## Non-esterified fatty acids in gastrocnemius muscle of sedentary C57BL10 mice

Gastrocnemius muscle was taken from sedentary adult male C57BL10 mice, the normal background strain for the mdx model of Duchenne muscular dystrophy, and snap frozen. A targeted LC-MS/MS panel measured the free (non-esterified) long-chain fatty acids in the tissue. These are the unbound fatty acids available for uptake, oxidation or re-esterification, as distinct from those held in triglycerides and phospholipids.

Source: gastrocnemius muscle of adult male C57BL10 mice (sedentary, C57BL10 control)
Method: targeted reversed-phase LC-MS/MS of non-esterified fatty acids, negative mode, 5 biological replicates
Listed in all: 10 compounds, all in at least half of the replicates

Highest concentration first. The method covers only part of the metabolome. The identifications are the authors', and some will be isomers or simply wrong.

| Rank | Compound |
| --- | --- |
| 1 | Linoleic acid |
| 2 | Palmitic acid |
| 3 | Oleic acid |
| 4 | Palmitoleic acid |
| 5 | Linolenic acid |
| 6 | Stearic acid |
| 7 | DHA |
| 8 | Arachidonic acid |
| 9 | Myristic acid |
| 10 | EPA |

Linoleic, palmitic and oleic acids lead this panel, with polyunsaturated omega-3 species such as DHA and EPA near the bottom. Linoleic acid ranking above palmitic acid probably reflects the plant oils in standard rodent chow.